Os03g0729100 Os03g0729100 protein in Oryza sativa

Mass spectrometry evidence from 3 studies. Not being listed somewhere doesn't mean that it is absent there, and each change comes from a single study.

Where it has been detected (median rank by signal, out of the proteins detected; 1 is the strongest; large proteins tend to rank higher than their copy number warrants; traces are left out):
- seed; #3300 of 6000 (1 study)
- leaf; #4500 of 6800 (2 studies, 4100 to 4800)

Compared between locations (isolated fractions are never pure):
- seed vs leaf — Oryza sativa — 4.5x higher (n=3)